Sus scrofa ERG28, Ergosterol biosynthesis 28 homolog

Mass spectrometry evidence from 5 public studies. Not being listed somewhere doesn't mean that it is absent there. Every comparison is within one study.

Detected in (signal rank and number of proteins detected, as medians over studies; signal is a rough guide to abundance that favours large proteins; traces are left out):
  granulosa cells: rank 2000 of 3100 (1 study)
  liver: rank 2900 of 5600 (1 study)
  anterior pituitary cells: rank 3800 of 6400 (1 study)
  pancreas: rank 4400 of 6900 (1 study)
  pancreatic ductal organoids: rank 5300 of 8300 (1 study)